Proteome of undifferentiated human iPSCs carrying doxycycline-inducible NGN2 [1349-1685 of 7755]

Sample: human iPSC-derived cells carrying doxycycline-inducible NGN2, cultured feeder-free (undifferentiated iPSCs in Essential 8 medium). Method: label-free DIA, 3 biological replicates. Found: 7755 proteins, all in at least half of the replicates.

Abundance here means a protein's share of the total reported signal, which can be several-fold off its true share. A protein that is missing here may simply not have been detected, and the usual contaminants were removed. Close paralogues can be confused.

gene	abundance (%)
YARS2	0.012
HELLS	0.012
SEC23IP	0.012
RBM4	0.012
SMPD4	0.012
ZMYM2	0.012
MTA3	0.012
NXN	0.012
SEC61A1	0.012
RNASEH2A	0.012
RHOT2	0.012
MTX1	0.012
NUP54	0.012
MRPS18B	0.012
COLGALT1	0.012
SNX27	0.012
THOC6	0.012
MMS19	0.012
CHD3	0.012
MYEF2	0.012
GEMIN5	0.012
LARS2	0.012
SNRPF	0.012
ARL3	0.012
TMX2	0.012
FLOT2	0.012
IARS2	0.012
ENOPH1	0.012
ZC3H15	0.012
ACTA1	0.012
IMP3	0.012
NOC2L	0.012
DHX30	0.012
XPO7	0.012
ASF1B	0.012
ARPC5	0.012
HMGB2	0.012
MRPL38	0.012
EDF1	0.012
CPOX	0.012
NOC3L	0.012
EMC2	0.012
XPNPEP1	0.012
DIS3	0.012
TIMM8B	0.012
CPNE8	0.011
MAGED2	0.011
MRPL23	0.011
CORO1C	0.011
PRRC2C	0.011
DECR1	0.011
LMNA	0.011
ECI1	0.011
JPT1	0.011
POLR2A	0.011
CKAP5	0.011
GALNT2	0.011
UBE2C	0.011
ME2	0.011
QKI	0.011
RTN4	0.011
ECI2	0.011
SUPT5H	0.011
GNL2	0.011
CDK11B	0.011
PPIH	0.011
ALDH1B1	0.011
PRPF38A	0.011
PLAA	0.011
UTP14A	0.011
SRSF10	0.011
LAMB1	0.011
ZC3H11A	0.011
RFC3	0.011
CD2AP	0.011
FKBP2	0.011
NCAPD2	0.011
IDH3A	0.011
IMP4	0.011
CDC73	0.011
COPS6	0.011
TTC1	0.011
RBPMS2	0.011
TNPO3	0.011
SEC23B	0.011
CSTF3	0.011
ADAM10	0.011
CSNK1A1	0.011
SCP2	0.011
GNS	0.011
APMAP	0.011
PGM1	0.011
SEC62	0.011
PUM1	0.011
PI4KA	0.011
AP1M1	0.011
RAB2A	0.011
TPM1	0.011
GATAD2A	0.011
CFDP1	0.011
PRPF3	0.011
UBQLN1	0.011
NHP2	0.011
POLR2B	0.011
UHRF1	0.011
GRWD1	0.011
SRP68	0.011
REXO2	0.011
PPA2	0.011
UBR4	0.011
DCUN1D5	0.011
UTP4	0.011
NDUFB9	0.011
PLS3	0.011
PTPA	0.011
HTATSF1	0.011
NUFIP2	0.011
MRPL3	0.011
UROD	0.011
NDUFB3	0.011
TOP2B	0.011
PRPF4	0.011
VRK1	0.011
PDS5A	0.011
ARFIP1	0.011
POLDIP2	0.011
ATP5MK	0.011
APP	0.011
SURF4	0.011
NACC1	0.011
YLPM1	0.011
NANS	0.011
FUS	0.011
PRORP	0.011
EXOSC10	0.01
PRXL2A	0.01
GGCT	0.01
EXOSC5	0.01
CSTF1	0.01
HIBCH	0.01
AP2A2	0.01
MTAP	0.01
ELOVL5	0.01
RAD50	0.01
MRPL15	0.01
SRPRA	0.01
HPRT1	0.01
THOC2	0.01
COPS2	0.01
TOPBP1	0.01
UBE2R2	0.01
NUP214	0.01
DNAJB1	0.01
POLD1	0.01
CISD2	0.01
PCK2	0.01
HM13	0.01
CLINT1	0.01
CENPF	0.01
LARP7	0.01
PLBD2	0.01
GPC4	0.01
XRCC1	0.01
RRS1	0.01
LYPLA2	0.01
LAS1L	0.01
UTP18	0.01
ABCF2	0.01
CPD	0.01
NCLN	0.01
CUL1	0.01
EMD	0.01
POLR2L	0.01
PAK2	0.01
FXR2	0.01
PRKAR1A	0.01
CPNE3	0.01
UBE2O	0.01
RBM34	0.01
COX7A2	0.01
NOL11	0.01
SMC4	0.01
CYC1	0.01
VPS29	0.01
ERGIC1	0.01
PREP	0.01
THOC3	0.01
MRPL19	0.01
MRPL9	0.0099
SDHB	0.0099
SIN3A	0.0099
PYGM	0.0099
RCL1	0.0099
TNKS1BP1	0.0099
COX20	0.0099
CPT1A	0.0099
DAP3	0.0099
MAGT1	0.0099
RECQL	0.0099
KRR1	0.0099
CEP44	0.0099
ACADVL	0.0098
SAMM50	0.0098
STUB1	0.0098
PTAR1	0.0098
ARID1A	0.0098
DDX56	0.0098
DDX23	0.0098
BRD4	0.0098
ARL1	0.0098
FAHD2A	0.0097
MRPL22	0.0097
YTHDF3	0.0097
PTCD3	0.0097
UBA6	0.0097
NUP88	0.0097
MRPL44	0.0097
DRAP1	0.0097
CTSB	0.0097
WDR36	0.0096
PUS1	0.0096
ILK	0.0096
SARS2	0.0096
CSTF2T	0.0096
ATP6V1G1	0.0096
FAM98B	0.0096
PTPN1	0.0095
GTF3C2	0.0095
DENR	0.0095
PSME2	0.0095
GRB2	0.0095
MRPL49	0.0095
ROR1	0.0095
PAPSS1	0.0095
ATP6V1E1	0.0095
TOMM34	0.0095
BMP7	0.0094
RIF1	0.0094
CARM1	0.0094
TBL3	0.0094
TACC1	0.0094
RPA2	0.0094
PTGES2	0.0094
NDUFAF2	0.0094
VAPA	0.0094
EPPK1	0.0094
MINK1	0.0093
SMARCD1	0.0093
NECTIN2	0.0093
YES1	0.0093
MKI67	0.0093
CRYZ	0.0093
ALDH4A1	0.0093
MRPL18	0.0093
AGPS	0.0093
PPP4C	0.0093
MRPS16	0.0093
TRIM24	0.0093
CCDC47	0.0093
MEST	0.0093
PCDH1	0.0093
EBP	0.0093
PPP3CA	0.0093
UFL1	0.0093
UBA3	0.0093
PYCR2	0.0093
CDCA7L	0.0093
DNTTIP2	0.0092
MOB4	0.0092
ANLN	0.0092
NDUFC2	0.0092
CLASP1	0.0092
TTN	0.0092
MYO1C	0.0092
MTA1	0.0092
HUWE1	0.0092
GTF3C4	0.0092
CKS1B	0.0092
PBRM1	0.0091
PEA15	0.0091
DNAJC9	0.0091
PDCD6	0.0091
AGK	0.0091
ZNF638	0.0091
PFKM	0.0091
NCKAP1	0.0091
CHMP4B	0.0091
ASS1	0.0091
CRKL	0.0091
KNTC1	0.0091
AHCYL2	0.0091
TMEM11	0.009
RPE	0.009
DDX47	0.009
NPTN	0.009
ARHGEF2	0.009
MMP14	0.009
ERG28	0.009
NOP53	0.009
VCAN	0.009
PYCARD	0.009
ANXA3	0.009
NFU1	0.009
RAB14	0.009
NPC2	0.009
IVD	0.009
LRP1	0.0089
IMPA1	0.0089
ZC3HAV1	0.0089
ERBB2	0.0089
GABARAPL2	0.0089
GTF3C1	0.0089
HSPA2	0.0089
CHLSN	0.0089
MYCBP	0.0089
IRGQ	0.0089
PWP2	0.0089
ZIC2	0.0089
SYT1	0.0089
MRPL53	0.0089
EIF1B	0.0089
ITM2C	0.0088
MCMBP	0.0088
MBOAT7	0.0088
MRPL50	0.0088
MIX23	0.0088
RAP2C	0.0088
THOP1	0.0088
PSPH	0.0088
CHMP2B	0.0088
SLC7A3	0.0087
MRPL14	0.0087
RAB1A	0.0087
MAP1LC3B2/MAP1LC3B	0.0087
PCBD1	0.0087
GNB4	0.0087
AK3	0.0087